# Proteome of formalin-fixed paraffin-embedded human medulloblastoma tumours (rows 1–511 of 8191)

Medulloblastoma is the most common malignant brain tumour of childhood and arises in the cerebellum. It comprises several molecular subgroups that differ in biology and outcome. Here, protein was extracted from archived formalin-fixed, paraffin-embedded tumour sections and measured by data-independent acquisition mass spectrometry. Tumours from all subgroups and outcomes are pooled into one profile.

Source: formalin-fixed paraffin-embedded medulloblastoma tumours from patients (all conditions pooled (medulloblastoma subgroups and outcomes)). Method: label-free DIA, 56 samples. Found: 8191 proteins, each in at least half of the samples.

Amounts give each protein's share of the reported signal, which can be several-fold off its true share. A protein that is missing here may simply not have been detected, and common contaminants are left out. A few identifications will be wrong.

| Rank | Symbol | Abundance (%) | Detected in |
| --- | --- | --- | --- |
| 1 | H4C1 | 4.3 | 56/56 |
| 2 | HBA1 | 3.7 | 56/56 |
| 3 | TUBA1A | 1.6 | 49/56 |
| 4 | GFAP | 1.4 | 56/56 |
| 5 | TUBB | 1.2 | 40/56 |
| 6 | VIM | 1.2 | 56/56 |
| 7 | H2BC5 | 1.2 | 29/56 |
| 8 | ALB | 1.1 | 56/56 |
| 9 | HNRNPA2B1 | 0.91 | 56/56 |
| 10 | HBB | 0.73 | 56/56 |
| 11 | GAPDH | 0.72 | 56/56 |
| 12 | HNRNPA1 | 0.58 | 56/56 |
| 13 | HNRNPC | 0.54 | 56/56 |
| 14 | EEF1A2 | 0.46 | 56/56 |
| 15 | H1-2 | 0.45 | 49/56 |
| 16 | TPI1 | 0.43 | 56/56 |
| 17 | PKM | 0.39 | 56/56 |
| 18 | PRDX1 | 0.38 | 56/56 |
| 19 | TUBB6 | 0.37 | 56/56 |
| 20 | HSPA8 | 0.36 | 56/56 |
| 21 | FGB | 0.35 | 56/56 |
| 22 | ATP5F1A | 0.34 | 56/56 |
| 23 | RPS27A | 0.34 | 30/56 |
| 24 | HNRNPK | 0.32 | 56/56 |
| 25 | PEBP1 | 0.31 | 56/56 |
| 26 | DPYSL3 | 0.31 | 56/56 |
| 27 | H1-5 | 0.3 | 56/56 |
| 28 | ATP5F1B | 0.3 | 56/56 |
| 29 | HNRNPU | 0.3 | 56/56 |
| 30 | PPIA | 0.3 | 56/56 |
| 31 | STMN1 | 0.3 | 56/56 |
| 32 | HBD | 0.3 | 56/56 |
| 33 | DPYSL2 | 0.29 | 56/56 |
| 34 | TUBB3 | 0.27 | 56/56 |
| 35 | CKB | 0.26 | 56/56 |
| 36 | PRDX2 | 0.26 | 56/56 |
| 37 | SRSF3 | 0.25 | 56/56 |
| 38 | TUBA4A | 0.25 | 56/56 |
| 39 | FGG | 0.25 | 56/56 |
| 40 | COL6A3 | 0.25 | 56/56 |
| 41 | HNRNPM | 0.21 | 56/56 |
| 42 | FGA | 0.21 | 56/56 |
| 43 | FSCN1 | 0.21 | 56/56 |
| 44 | HP1BP3 | 0.2 | 56/56 |
| 45 | COL1A1 | 0.19 | 56/56 |
| 46 | ENO1 | 0.19 | 56/56 |
| 47 | RPSA | 0.18 | 40/56 |
| 48 | LMNB1 | 0.18 | 56/56 |
| 49 | SRSF7 | 0.18 | 56/56 |
| 50 | MAP1B | 0.18 | 56/56 |
| 51 | COL1A2 | 0.17 | 56/56 |
| 52 | RPL13 | 0.16 | 56/56 |
| 53 | MACROH2A1 | 0.16 | 56/56 |
| 54 | HNRNPD | 0.16 | 56/56 |
| 55 | COL6A2 | 0.16 | 56/56 |
| 56 | CRYAB | 0.16 | 56/56 |
| 57 | EEF2 | 0.16 | 56/56 |
| 58 | GANAB | 0.15 | 56/56 |
| 59 | HSP90AA1 | 0.15 | 56/56 |
| 60 | XRCC5 | 0.15 | 56/56 |
| 61 | TUBB2B | 0.15 | 40/56 |
| 62 | HSPD1 | 0.15 | 56/56 |
| 63 | LDHB | 0.15 | 56/56 |
| 64 | NCL | 0.15 | 56/56 |
| 65 | CLTC | 0.15 | 56/56 |
| 66 | COL6A1 | 0.15 | 56/56 |
| 67 | FN1 | 0.15 | 56/56 |
| 68 | HSP90AB1 | 0.14 | 56/56 |
| 69 | H3-7 | 0.14 | 56/56 |
| 70 | ANXA5 | 0.14 | 56/56 |
| 71 | NONO | 0.14 | 56/56 |
| 72 | HSP90B1 | 0.14 | 56/56 |
| 73 | DYNC1H1 | 0.14 | 56/56 |
| 74 | PARK7 | 0.14 | 56/56 |
| 75 | MATR3 | 0.14 | 56/56 |
| 76 | CRMP1 | 0.14 | 56/56 |
| 77 | TUBB4B | 0.14 | 46/56 |
| 78 | ILF3 | 0.14 | 56/56 |
| 79 | MDH2 | 0.14 | 56/56 |
| 80 | YWHAE | 0.13 | 56/56 |
| 81 | ALDOA | 0.13 | 56/56 |
| 82 | PDIA3 | 0.13 | 56/56 |
| 83 | SFPQ | 0.13 | 56/56 |
| 84 | DDX17 | 0.13 | 56/56 |
| 85 | DDAH2 | 0.13 | 56/56 |
| 86 | TF | 0.13 | 56/56 |
| 87 | HSPE1 | 0.13 | 56/56 |
| 88 | DHX9 | 0.13 | 56/56 |
| 89 | TUFM | 0.12 | 56/56 |
| 90 | XRCC6 | 0.12 | 56/56 |
| 91 | VDAC2 | 0.12 | 56/56 |
| 92 | ILF2 | 0.12 | 56/56 |
| 93 | DPYSL4 | 0.12 | 56/56 |
| 94 | SRSF1 | 0.12 | 56/56 |
| 95 | NCAM1 | 0.12 | 56/56 |
| 96 | HP | 0.12 | 56/56 |
| 97 | RBMX | 0.12 | 56/56 |
| 98 | RAN | 0.12 | 56/56 |
| 99 | TRIM28 | 0.12 | 56/56 |
| 100 | KHSRP | 0.12 | 56/56 |
| 101 | PGK1 | 0.11 | 56/56 |
| 102 | PGD | 0.11 | 56/56 |
| 103 | IGHA1 | 0.11 | 56/56 |
| 104 | NME1 | 0.11 | 56/56 |
| 105 | LDHA | 0.11 | 56/56 |
| 106 | HSPA5 | 0.11 | 56/56 |
| 107 | PHB1 | 0.11 | 56/56 |
| 108 | CAND1 | 0.11 | 56/56 |
| 109 | APOA1 | 0.11 | 56/56 |
| 110 | KPNB1 | 0.11 | 56/56 |
| 111 | HNRNPL | 0.11 | 56/56 |
| 112 | VCP | 0.11 | 56/56 |
| 113 | PRKDC | 0.1 | 56/56 |
| 114 | AKR1A1 | 0.1 | 56/56 |
| 115 | GPI | 0.1 | 56/56 |
| 116 | PARP1 | 0.1 | 56/56 |
| 117 | STIP1 | 0.1 | 56/56 |
| 118 | H2AX | 0.1 | 50/56 |
| 119 | HNRNPH3 | 0.1 | 56/56 |
| 120 | CA1 | 0.1 | 56/56 |
| 121 | PRDX5 | 0.1 | 56/56 |
| 122 | YWHAZ | 0.1 | 56/56 |
| 123 | PFN1 | 0.099 | 56/56 |
| 124 | RPL24 | 0.099 | 56/56 |
| 125 | UBE2N | 0.099 | 56/56 |
| 126 | PAFAH1B2 | 0.099 | 56/56 |
| 127 | TUBB2A | 0.099 | 40/56 |
| 128 | A2M | 0.098 | 56/56 |
| 129 | HNRNPA0 | 0.097 | 56/56 |
| 130 | RAP1B | 0.096 | 55/56 |
| 131 | IDH2 | 0.096 | 56/56 |
| 132 | ARPC3 | 0.096 | 56/56 |
| 133 | CCT8 | 0.093 | 56/56 |
| 134 | RPL4 | 0.093 | 56/56 |
| 135 | SUMO2 | 0.092 | 41/56 |
| 136 | RPL6 | 0.092 | 56/56 |
| 137 | PPP2R1A | 0.092 | 56/56 |
| 138 | SPTAN1 | 0.092 | 56/56 |
| 139 | RPS3 | 0.091 | 56/56 |
| 140 | TCP1 | 0.091 | 56/56 |
| 141 | TKT | 0.091 | 56/56 |
| 142 | ATP6V1A | 0.091 | 56/56 |
| 143 | LSM3 | 0.091 | 56/56 |
| 144 | HNRNPH1 | 0.091 | 56/56 |
| 145 | HK1 | 0.091 | 56/56 |
| 146 | RPS23 | 0.09 | 56/56 |
| 147 | NPEPPS | 0.089 | 56/56 |
| 148 | IGHG1 | 0.088 | 40/56 |
| 149 | PGLS | 0.088 | 56/56 |
| 150 | RPL7 | 0.088 | 56/56 |
| 151 | UBA1 | 0.088 | 56/56 |
| 152 | HNRNPR | 0.087 | 56/56 |
| 153 | RPL12 | 0.086 | 56/56 |
| 154 | FLNA | 0.086 | 56/56 |
| 155 | HSPG2 | 0.085 | 56/56 |
| 156 | HMGB1 | 0.085 | 56/56 |
| 157 | C3 | 0.084 | 56/56 |
| 158 | HSPA9 | 0.084 | 56/56 |
| 159 | PPIB | 0.083 | 56/56 |
| 160 | UCHL1 | 0.082 | 56/56 |
| 161 | MACROH2A2 | 0.082 | 56/56 |
| 162 | HNRNPA3 | 0.082 | 56/56 |
| 163 | FUBP1 | 0.08 | 56/56 |
| 164 | RPS15A | 0.08 | 56/56 |
| 165 | ALDH7A1 | 0.079 | 56/56 |
| 166 | CS | 0.079 | 56/56 |
| 167 | LMNB2 | 0.079 | 56/56 |
| 168 | GOT2 | 0.079 | 56/56 |
| 169 | DBN1 | 0.078 | 56/56 |
| 170 | PAFAH1B3 | 0.078 | 56/56 |
| 171 | ACO2 | 0.078 | 56/56 |
| 172 | AHCY | 0.078 | 56/56 |
| 173 | RTCB | 0.077 | 56/56 |
| 174 | DHX15 | 0.077 | 56/56 |
| 175 | RPS9 | 0.077 | 56/56 |
| 176 | H2BC12L | 0.077 | 44/56 |
| 177 | MAP2 | 0.077 | 56/56 |
| 178 | MYH9 | 0.076 | 56/56 |
| 179 | FAU | 0.076 | 40/56 |
| 180 | ATP6V1B2 | 0.076 | 56/56 |
| 181 | PRDX6 | 0.076 | 56/56 |
| 182 | SPTBN1 | 0.076 | 56/56 |
| 183 | AK1 | 0.075 | 56/56 |
| 184 | RACK1 | 0.075 | 56/56 |
| 185 | RPS2 | 0.075 | 56/56 |
| 186 | RUVBL1 | 0.075 | 56/56 |
| 187 | RPL8 | 0.075 | 56/56 |
| 188 | PABPC1 | 0.075 | 56/56 |
| 189 | SHMT2 | 0.074 | 56/56 |
| 190 | STXBP1 | 0.074 | 56/56 |
| 191 | RBM14 | 0.074 | 56/56 |
| 192 | CANX | 0.074 | 56/56 |
| 193 | DDX5 | 0.073 | 56/56 |
| 194 | NUDT21 | 0.073 | 56/56 |
| 195 | LRRC47 | 0.072 | 56/56 |
| 196 | GSN | 0.072 | 56/56 |
| 197 | RPL15 | 0.072 | 56/56 |
| 198 | RAB11B | 0.072 | 55/56 |
| 199 | RPS14 | 0.072 | 56/56 |
| 200 | PGRMC1 | 0.072 | 56/56 |
| 201 | CALR | 0.072 | 56/56 |
| 202 | RPS25 | 0.072 | 55/56 |
| 203 | CACNA2D1 | 0.071 | 56/56 |
| 204 | PPA1 | 0.071 | 56/56 |
| 205 | H1-0 | 0.07 | 56/56 |
| 206 | HNRNPUL2 | 0.07 | 56/56 |
| 207 | RALY | 0.069 | 56/56 |
| 208 | RPS4X | 0.069 | 56/56 |
| 209 | IGKV3-20 | 0.069 | 56/56 |
| 210 | NSF | 0.069 | 56/56 |
| 211 | RPL7A | 0.068 | 56/56 |
| 212 | DPYSL5 | 0.068 | 56/56 |
| 213 | ACLY | 0.068 | 56/56 |
| 214 | YWHAG | 0.068 | 56/56 |
| 215 | HMGB2 | 0.068 | 56/56 |
| 216 | AKR1B1 | 0.067 | 56/56 |
| 217 | GDI1 | 0.067 | 56/56 |
| 218 | EEF1G | 0.067 | 56/56 |
| 219 | ELAVL1 | 0.067 | 56/56 |
| 220 | RPL18 | 0.067 | 56/56 |
| 221 | CIRBP | 0.067 | 56/56 |
| 222 | RPS19 | 0.066 | 56/56 |
| 223 | PCBP1 | 0.066 | 56/56 |
| 224 | SNRPD3 | 0.066 | 56/56 |
| 225 | RCC2 | 0.066 | 56/56 |
| 226 | TRYP | 0.065 | 56/56 |
| 227 | RPLP0 | 0.065 | 56/56 |
| 228 | HNRNPDL | 0.065 | 56/56 |
| 229 | RPL35A | 0.065 | 56/56 |
| 230 | CCT4 | 0.065 | 56/56 |
| 231 | COL4A2 | 0.065 | 56/56 |
| 232 | RPS18 | 0.065 | 56/56 |
| 233 | PLEC | 0.064 | 56/56 |
| 234 | CTSD | 0.064 | 56/56 |
| 235 | PFN2 | 0.064 | 56/56 |
| 236 | EEF1D | 0.064 | 56/56 |
| 237 | CCT2 | 0.064 | 56/56 |
| 238 | SND1 | 0.064 | 56/56 |
| 239 | ATP5F1C | 0.064 | 56/56 |
| 240 | GNAO1 | 0.063 | 56/56 |
| 241 | HADHB | 0.062 | 56/56 |
| 242 | BUB3 | 0.062 | 56/56 |
| 243 | MTHFD1 | 0.062 | 56/56 |
| 244 | PRDX3 | 0.061 | 56/56 |
| 245 | GSTP1 | 0.061 | 56/56 |
| 246 | MT-CO2 | 0.061 | 40/56 |
| 247 | PHB2 | 0.06 | 56/56 |
| 248 | DDX1 | 0.06 | 56/56 |
| 249 | LMNA | 0.06 | 56/56 |
| 250 | PTBP1 | 0.059 | 56/56 |
| 251 | NUMA1 | 0.059 | 56/56 |
| 252 | ARHGDIA | 0.059 | 56/56 |
| 253 | RPL3 | 0.059 | 56/56 |
| 254 | VTN | 0.059 | 56/56 |
| 255 | KHDRBS1 | 0.059 | 56/56 |
| 256 | U2AF2 | 0.059 | 56/56 |
| 257 | IGHM | 0.059 | 56/56 |
| 258 | PGAM1 | 0.058 | 56/56 |
| 259 | RBM39 | 0.058 | 56/56 |
| 260 | ENO2 | 0.058 | 56/56 |
| 261 | CNTN1 | 0.058 | 56/56 |
| 262 | PSMB5 | 0.058 | 56/56 |
| 263 | SRP14 | 0.058 | 56/56 |
| 264 | DCTN2 | 0.058 | 56/56 |
| 265 | LUM | 0.058 | 56/56 |
| 266 | APEX1 | 0.058 | 56/56 |
| 267 | WDR1 | 0.058 | 56/56 |
| 268 | DDOST | 0.058 | 56/56 |
| 269 | GLO1 | 0.058 | 56/56 |
| 270 | RPN1 | 0.057 | 56/56 |
| 271 | COX6C | 0.057 | 55/56 |
| 272 | RPS8 | 0.057 | 56/56 |
| 273 | RPS16 | 0.057 | 56/56 |
| 274 | GTF2I | 0.057 | 56/56 |
| 275 | RPS3A | 0.057 | 56/56 |
| 276 | SET | 0.057 | 56/56 |
| 277 | DCX | 0.057 | 51/56 |
| 278 | USP5 | 0.056 | 56/56 |
| 279 | EIF4A3 | 0.056 | 56/56 |
| 280 | MDH1 | 0.056 | 56/56 |
| 281 | CYCS | 0.056 | 56/56 |
| 282 | ANXA6 | 0.055 | 56/56 |
| 283 | CCT6A | 0.055 | 56/56 |
| 284 | SEPTIN7 | 0.054 | 56/56 |
| 285 | SF3B3 | 0.054 | 56/56 |
| 286 | HNRNPAB | 0.054 | 56/56 |
| 287 | RPL23 | 0.054 | 56/56 |
| 288 | P4HB | 0.054 | 56/56 |
| 289 | ST13 | 0.054 | 56/56 |
| 290 | CYB5R3 | 0.053 | 56/56 |
| 291 | CCAR2 | 0.053 | 56/56 |
| 292 | XPO1 | 0.053 | 56/56 |
| 293 | RPL14 | 0.053 | 56/56 |
| 294 | ANXA2 | 0.053 | 56/56 |
| 295 | PTBP2 | 0.052 | 56/56 |
| 296 | TGFBI | 0.052 | 56/56 |
| 297 | RUVBL2 | 0.052 | 56/56 |
| 298 | COX5A | 0.052 | 56/56 |
| 299 | FUS | 0.052 | 56/56 |
| 300 | ECH1 | 0.052 | 56/56 |
| 301 | VDAC1 | 0.051 | 56/56 |
| 302 | SERPINA1 | 0.051 | 56/56 |
| 303 | EIF5A | 0.051 | 56/56 |
| 304 | PSMA4 | 0.051 | 56/56 |
| 305 | EZR | 0.051 | 56/56 |
| 306 | SFXN1 | 0.051 | 56/56 |
| 307 | RPL34 | 0.051 | 56/56 |
| 308 | SRRM2 | 0.05 | 56/56 |
| 309 | MAP4 | 0.05 | 56/56 |
| 310 | SLC4A1 | 0.05 | 56/56 |
| 311 | UBE2M | 0.05 | 56/56 |
| 312 | NIPSNAP1 | 0.05 | 56/56 |
| 313 | CCT3 | 0.05 | 56/56 |
| 314 | PCBP2 | 0.05 | 42/56 |
| 315 | DARS1 | 0.049 | 56/56 |
| 316 | IDH1 | 0.049 | 56/56 |
| 317 | RAB7A | 0.048 | 56/56 |
| 318 | SRI | 0.048 | 56/56 |
| 319 | RPL29 | 0.048 | 56/56 |
| 320 | PSMA1 | 0.048 | 56/56 |
| 321 | VPS35 | 0.048 | 56/56 |
| 322 | TOP2B | 0.048 | 56/56 |
| 323 | SNU13 | 0.048 | 56/56 |
| 324 | BLVRA | 0.048 | 56/56 |
| 325 | PDXP | 0.047 | 56/56 |
| 326 | ALDH2 | 0.047 | 56/56 |
| 327 | SUMO1 | 0.047 | 55/56 |
| 328 | HSD17B10 | 0.047 | 56/56 |
| 329 | RPL18A | 0.047 | 56/56 |
| 330 | TRA2B | 0.047 | 56/56 |
| 331 | TAGLN2 | 0.047 | 56/56 |
| 332 | RPL10A | 0.047 | 56/56 |
| 333 | CAPZA2 | 0.047 | 56/56 |
| 334 | BCLAF1 | 0.047 | 56/56 |
| 335 | SNRPA1 | 0.047 | 56/56 |
| 336 | GLOD4 | 0.046 | 56/56 |
| 337 | FASN | 0.046 | 56/56 |
| 338 | MYL6 | 0.046 | 56/56 |
| 339 | FH | 0.046 | 56/56 |
| 340 | COPA | 0.045 | 56/56 |
| 341 | H1-4 | 0.045 | 34/56 |
| 342 | COL18A1 | 0.045 | 56/56 |
| 343 | KCTD12 | 0.045 | 56/56 |
| 344 | RAC1 | 0.045 | 56/56 |
| 345 | RPS13 | 0.045 | 56/56 |
| 346 | CPSF6 | 0.045 | 56/56 |
| 347 | DDT | 0.044 | 40/56 |
| 348 | RAD23B | 0.044 | 56/56 |
| 349 | PSMB1 | 0.044 | 56/56 |
| 350 | PA2G4 | 0.044 | 56/56 |
| 351 | LAMB1 | 0.044 | 56/56 |
| 352 | GLUD1 | 0.044 | 56/56 |
| 353 | RPS7 | 0.044 | 56/56 |
| 354 | NME2 | 0.043 | 47/56 |
| 355 | CA2 | 0.043 | 56/56 |
| 356 | HINT1 | 0.043 | 56/56 |
| 357 | ACAT1 | 0.043 | 56/56 |
| 358 | GRB2 | 0.043 | 56/56 |
| 359 | AKR7A2 | 0.043 | 56/56 |
| 360 | H1-10 | 0.043 | 56/56 |
| 361 | RPL23A | 0.043 | 56/56 |
| 362 | ATIC | 0.043 | 56/56 |
| 363 | PDIA4 | 0.043 | 56/56 |
| 364 | DBI | 0.043 | 56/56 |
| 365 | CHD4 | 0.043 | 56/56 |
| 366 | ATP5PO | 0.043 | 56/56 |
| 367 | TLN1 | 0.043 | 56/56 |
| 368 | CNN3 | 0.042 | 56/56 |
| 369 | CAT | 0.042 | 56/56 |
| 370 | PSMD3 | 0.042 | 56/56 |
| 371 | GPD2 | 0.042 | 56/56 |
| 372 | MYEF2 | 0.042 | 56/56 |
| 373 | HSPB1 | 0.042 | 56/56 |
| 374 | HDGF | 0.042 | 56/56 |
| 375 | SNRPD2 | 0.042 | 56/56 |
| 376 | RPL5 | 0.042 | 56/56 |
| 377 | PSMC1 | 0.042 | 56/56 |
| 378 | RPL28 | 0.042 | 56/56 |
| 379 | FARSB | 0.042 | 56/56 |
| 380 | PSIP1 | 0.042 | 56/56 |
| 381 | MYH10 | 0.042 | 56/56 |
| 382 | RBM4 | 0.042 | 56/56 |
| 383 | ACP1 | 0.042 | 56/56 |
| 384 | NID1 | 0.041 | 56/56 |
| 385 | NARS1 | 0.041 | 56/56 |
| 386 | SARNP | 0.041 | 56/56 |
| 387 | VAT1 | 0.041 | 56/56 |
| 388 | FKBP4 | 0.041 | 56/56 |
| 389 | U2AF1 | 0.041 | 56/56 |
| 390 | NDUFS1 | 0.041 | 56/56 |
| 391 | DEK | 0.041 | 56/56 |
| 392 | ACADM | 0.041 | 56/56 |
| 393 | ATP5PB | 0.04 | 56/56 |
| 394 | AP2B1 | 0.04 | 56/56 |
| 395 | MCM5 | 0.04 | 56/56 |
| 396 | LAMB2 | 0.04 | 56/56 |
| 397 | IRGQ | 0.04 | 56/56 |
| 398 | CNDP2 | 0.04 | 56/56 |
| 399 | PSMB6 | 0.04 | 56/56 |
| 400 | TP53BP1 | 0.04 | 56/56 |
| 401 | OTUB1 | 0.04 | 56/56 |
| 402 | TRA2A | 0.04 | 56/56 |
| 403 | ACAA2 | 0.04 | 56/56 |
| 404 | SCCPDH | 0.04 | 56/56 |
| 405 | ACTR3 | 0.039 | 56/56 |
| 406 | PDIA6 | 0.039 | 56/56 |
| 407 | RPL31 | 0.039 | 56/56 |
| 408 | PSPC1 | 0.039 | 56/56 |
| 409 | PCMT1 | 0.039 | 56/56 |
| 410 | RPS10 | 0.039 | 56/56 |
| 411 | NOP56 | 0.039 | 56/56 |
| 412 | DDB1 | 0.039 | 56/56 |
| 413 | CAPZB | 0.039 | 56/56 |
| 414 | DDX39B | 0.039 | 56/56 |
| 415 | SLC25A3 | 0.039 | 56/56 |
| 416 | PRELP | 0.039 | 56/56 |
| 417 | HYOU1 | 0.039 | 56/56 |
| 418 | ARPC4 | 0.039 | 56/56 |
| 419 | HCFC1 | 0.038 | 56/56 |
| 420 | CAPN1 | 0.038 | 56/56 |
| 421 | VCL | 0.038 | 56/56 |
| 422 | CCT7 | 0.038 | 56/56 |
| 423 | GDI2 | 0.038 | 56/56 |
| 424 | PRPF8 | 0.038 | 56/56 |
| 425 | NPM1 | 0.038 | 56/56 |
| 426 | SERPINA3 | 0.038 | 56/56 |
| 427 | SRSF9 | 0.038 | 56/56 |
| 428 | SF3B1 | 0.038 | 56/56 |
| 429 | ESD | 0.038 | 56/56 |
| 430 | SH3BGRL3 | 0.037 | 56/56 |
| 431 | HNRNPUL1 | 0.037 | 56/56 |
| 432 | RPL11 | 0.037 | 56/56 |
| 433 | SNRNP70 | 0.037 | 56/56 |
| 434 | SNRNP200 | 0.037 | 56/56 |
| 435 | SRSF10 | 0.037 | 56/56 |
| 436 | PRKCSH | 0.037 | 56/56 |
| 437 | PGRMC2 | 0.037 | 56/56 |
| 438 | UQCRC1 | 0.037 | 56/56 |
| 439 | CORO1C | 0.037 | 56/56 |
| 440 | TXNL1 | 0.037 | 56/56 |
| 441 | CYC1 | 0.037 | 56/56 |
| 442 | SEPTIN9 | 0.037 | 56/56 |
| 443 | PSMA5 | 0.037 | 56/56 |
| 444 | PFKM | 0.036 | 56/56 |
| 445 | EIF4H | 0.036 | 56/56 |
| 446 | TALDO1 | 0.036 | 56/56 |
| 447 | CLIC1 | 0.036 | 56/56 |
| 448 | COX4I1 | 0.036 | 56/56 |
| 449 | TBCB | 0.036 | 56/56 |
| 450 | MAPT | 0.036 | 56/56 |
| 451 | ALDOC | 0.036 | 56/56 |
| 452 | ANP32A | 0.036 | 56/56 |
| 453 | LRPPRC | 0.036 | 56/56 |
| 454 | CKAP4 | 0.036 | 56/56 |
| 455 | ALDH9A1 | 0.036 | 56/56 |
| 456 | OXSR1 | 0.036 | 56/56 |
| 457 | NUCKS1 | 0.036 | 55/56 |
| 458 | EEF1B2 | 0.036 | 56/56 |
| 459 | CENPV | 0.036 | 56/56 |
| 460 | CTBP1 | 0.035 | 56/56 |
| 461 | PDCD6 | 0.035 | 56/56 |
| 462 | PREP | 0.035 | 56/56 |
| 463 | MCM7 | 0.035 | 56/56 |
| 464 | LANCL1 | 0.035 | 56/56 |
| 465 | RNPS1 | 0.035 | 56/56 |
| 466 | PHGDH | 0.035 | 56/56 |
| 467 | RPL17 | 0.035 | 56/56 |
| 468 | EIF3A | 0.035 | 56/56 |
| 469 | PSMC6 | 0.035 | 56/56 |
| 470 | HUWE1 | 0.035 | 56/56 |
| 471 | PSMA7 | 0.035 | 56/56 |
| 472 | PDHB | 0.035 | 56/56 |
| 473 | EWSR1 | 0.035 | 56/56 |
| 474 | SELENBP1 | 0.035 | 56/56 |
| 475 | EIF2S3 | 0.035 | 55/56 |
| 476 | DDAH1 | 0.035 | 56/56 |
| 477 | EIF4A2 | 0.035 | 56/56 |
| 478 | KDM1A | 0.035 | 56/56 |
| 479 | BAG6 | 0.035 | 56/56 |
| 480 | UQCRC2 | 0.035 | 56/56 |
| 481 | LMAN1 | 0.035 | 56/56 |
| 482 | VDAC3 | 0.035 | 56/56 |
| 483 | SNRPD1 | 0.034 | 56/56 |
| 484 | PDHA1 | 0.034 | 56/56 |
| 485 | PAICS | 0.034 | 56/56 |
| 486 | RPS11 | 0.034 | 56/56 |
| 487 | ATP6V1E1 | 0.034 | 56/56 |
| 488 | SF3A1 | 0.034 | 56/56 |
| 489 | CAD | 0.034 | 56/56 |
| 490 | RPL9 | 0.034 | 56/56 |
| 491 | TTR | 0.034 | 56/56 |
| 492 | PRKAR2A | 0.034 | 56/56 |
| 493 | SART3 | 0.034 | 56/56 |
| 494 | CMPK1 | 0.034 | 56/56 |
| 495 | EIF2S1 | 0.034 | 56/56 |
| 496 | UBA2 | 0.034 | 56/56 |
| 497 | MIF | 0.033 | 56/56 |
| 498 | ATP2A2 | 0.033 | 56/56 |
| 499 | BSG | 0.033 | 56/56 |
| 500 | CCT5 | 0.033 | 56/56 |
| 501 | SEPTIN2 | 0.033 | 56/56 |
| 502 | CSE1L | 0.033 | 56/56 |
| 503 | RPL27A | 0.033 | 56/56 |
| 504 | API5 | 0.033 | 56/56 |
| 505 | SERPINH1 | 0.033 | 56/56 |
| 506 | NSFL1C | 0.033 | 56/56 |
| 507 | NIPSNAP2 | 0.033 | 56/56 |
| 508 | DCLK1 | 0.033 | 56/56 |
| 509 | MAPK1 | 0.033 | 56/56 |
| 510 | PRPF19 | 0.033 | 56/56 |
| 511 | RBP1 | 0.033 | 56/56 |

Core histones, heterogeneous nuclear ribonucleoproteins and splicing factors rank high, as expected for a densely cellular embryonal tumour, alongside tubulins including the neuronal beta-3 isoform, stathmin and collapsin response mediator proteins. Haemoglobin, albumin and fibrinogen chains are prominent because archived tissue retains blood. GFAP, vimentin and collagens probably come partly from surrounding glia, vessels and stroma and not only from tumour cells.